Chlorocebus sabaeus GATAD2A (GATA-type domain-containing protein)

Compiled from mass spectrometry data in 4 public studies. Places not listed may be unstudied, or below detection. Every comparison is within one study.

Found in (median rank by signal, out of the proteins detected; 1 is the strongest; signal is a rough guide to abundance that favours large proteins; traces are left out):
  COS-7 cells; #1000 of 7900 (1 study)
  Vero E6 cells (Chlorocebus sabaeus with Severe acute respiratory syndrome coronavirus 2); #2300 of 4400 (3 studies, 1700 to 3900)
  Vero E6 cells; #3100 of 5100 (2 studies, 2400 to 3700)